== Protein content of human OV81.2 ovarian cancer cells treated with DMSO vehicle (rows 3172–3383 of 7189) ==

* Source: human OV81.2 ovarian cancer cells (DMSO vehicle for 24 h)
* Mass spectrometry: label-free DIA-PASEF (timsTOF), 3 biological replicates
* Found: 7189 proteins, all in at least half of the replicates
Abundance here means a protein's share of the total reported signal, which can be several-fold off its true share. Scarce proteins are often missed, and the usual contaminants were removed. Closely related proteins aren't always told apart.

ATP2B4: 46 ppm; SUGP1: 46 ppm; STAT3: 46 ppm; NELFCD: 46 ppm; MRPS12: 46 ppm; MAX: 46 ppm; CDK7: 46 ppm; EZH2: 46 ppm.
FAM91A1: 46 ppm; GIPC1: 46 ppm; AASS: 46 ppm; AATF: 46 ppm; SAAL1: 46 ppm; GUK1: 46 ppm; ERMP1: 46 ppm; SDC2: 46 ppm.
CA2: 46 ppm; PACSIN3: 46 ppm; FTSJ1: 46 ppm; FAM32A: 46 ppm; SNX1: 46 ppm; EPS15: 46 ppm; INF2: 46 ppm; SYMPK: 46 ppm.
TELO2: 46 ppm; ATG9A: 46 ppm; ECPAS: 46 ppm; TUBB3: 45 ppm; CTSA: 45 ppm; EOGT: 45 ppm; GCDH: 45 ppm; TASOR: 45 ppm.
TTC38: 45 ppm; CENPV: 45 ppm; YTHDC1: 45 ppm; MCAT: 45 ppm; TNKS1BP1: 45 ppm; GOLGA3: 45 ppm; CDK4: 45 ppm; WDR11: 45 ppm.
TAMM41: 45 ppm; KIF22: 45 ppm; CAMLG: 45 ppm; PDIA5: 45 ppm; RRAS2: 45 ppm; ZNF66: 45 ppm; SMARCA1: 45 ppm; PATL1: 45 ppm.
RAB27A: 45 ppm; VPS4B: 45 ppm; CHMP1A: 45 ppm; MYADM: 45 ppm; PDPR: 45 ppm; TRPT1: 45 ppm; AFG2A: 45 ppm; ARMC1: 45 ppm.
DNAJC1: 45 ppm; NEXN: 45 ppm; PEX3: 45 ppm; CWF19L1: 45 ppm; QTRT1: 45 ppm; DHX38: 45 ppm; FASTKD5: 45 ppm; NF2: 45 ppm.
ORC4: 45 ppm; HAUS4: 45 ppm; HTT: 45 ppm; ADAM10: 45 ppm; CCDC93: 45 ppm; ACOX3: 45 ppm; ATP6V1G1: 45 ppm; TRIM59: 45 ppm.
IGBP1: 45 ppm; FANCD2: 45 ppm; CCNDBP1: 45 ppm; AKAP17A: 45 ppm; RTF2: 45 ppm; CENPA: 45 ppm; MYO5C: 45 ppm; RIC1: 44 ppm.
ZNF280C: 44 ppm; EIPR1: 44 ppm; GNS: 44 ppm; RABGGTB: 44 ppm; TMX2: 44 ppm; MDC1: 44 ppm; VPS18: 44 ppm; ERLIN2: 44 ppm.
EMC7: 44 ppm; CXorf38: 44 ppm; LIG3: 44 ppm; TERF2IP: 44 ppm; PPIC: 44 ppm; PPM1B: 44 ppm; KRI1: 44 ppm; OCRL: 44 ppm.
WNK1: 44 ppm; PCLO: 44 ppm; RHOT2: 44 ppm; RBM19: 44 ppm; KIF15: 44 ppm; PRMT3: 44 ppm; RCL1: 44 ppm; MYO5A: 44 ppm.
EEFSEC: 44 ppm; CSRP2: 44 ppm; BUB1B: 44 ppm; EYA3: 44 ppm; CAMK1: 44 ppm; FARS2: 44 ppm; PHF3: 44 ppm; NUF2: 43 ppm.
SLC30A6: 43 ppm; PHF14: 43 ppm; ZMYND11: 43 ppm; CKS1B: 43 ppm; TBC1D2B: 43 ppm; ANAPC1: 43 ppm; LRRFIP1: 43 ppm; CC2D1B: 43 ppm.
EPS15L1: 43 ppm; UFM1: 43 ppm; HPS3: 43 ppm; ZNF609: 43 ppm; MACROD1: 43 ppm; CRCP: 43 ppm; DRAP1: 43 ppm; FOCAD: 43 ppm.
FKBP14: 43 ppm; EIF4E2: 43 ppm; DNMBP: 43 ppm; DDX10: 43 ppm; COMMD3: 43 ppm; POGZ: 43 ppm; RNF25: 43 ppm; LRRC41: 43 ppm.
PPP4R2: 43 ppm; KLC2: 43 ppm; YOD1: 43 ppm; FHL1: 43 ppm; HGS: 43 ppm; MAPRE2: 43 ppm; RANBP3: 43 ppm; TFCP2: 43 ppm.
UBE2V1: 43 ppm; SMARCC1: 43 ppm; NCOR1: 43 ppm; SMAD5: 43 ppm; MAGED2: 43 ppm; USP28: 43 ppm; RBMX2: 43 ppm; PYCR3: 43 ppm.
CDC25C: 43 ppm; CAPN7: 43 ppm; UNC119B: 43 ppm; TTL: 43 ppm; WWC2: 43 ppm; PLCB3: 43 ppm; SRP19: 43 ppm; RND3: 43 ppm.
IKBIP: 43 ppm; CCDC43: 43 ppm; CCDC137: 43 ppm; PPP1R2: 43 ppm; GFM2: 43 ppm; BOD1L1: 43 ppm; MPG: 43 ppm; RBBP6: 43 ppm.
UBR5: 42 ppm; PCDHB10/PCDHB9: 42 ppm; SMN1: 42 ppm; ENSA: 42 ppm; IFIT2: 42 ppm; NCBP2AS2: 42 ppm; WDR54: 42 ppm; THUMPD3: 42 ppm.
ERGIC3: 42 ppm; CST3: 42 ppm; PRAF2: 42 ppm; SPG21: 42 ppm; DHFR: 42 ppm; CCDC134: 42 ppm; RBM26: 42 ppm; SIL1: 42 ppm.
COPS7B: 42 ppm; ZNF644: 42 ppm; PROCR: 42 ppm; CTNNA2: 42 ppm; QDPR: 42 ppm; PTDSS1: 42 ppm; RBIS: 42 ppm; IVD: 42 ppm.
GTF3C3: 42 ppm; ZNHIT2: 42 ppm; TAX1BP3: 42 ppm; DRG2: 42 ppm; PAXBP1: 42 ppm; FBXW11: 42 ppm; POMT2: 42 ppm; WDR73: 42 ppm.
MRPL40: 42 ppm; MTA3: 42 ppm; SP3: 42 ppm; BTAF1: 42 ppm; PANK4: 42 ppm; TUT1: 42 ppm; BABAM1: 42 ppm; ZC3H7A: 42 ppm.
AAAS: 42 ppm; TMEM237: 42 ppm; TIMM9: 42 ppm; CBL: 42 ppm.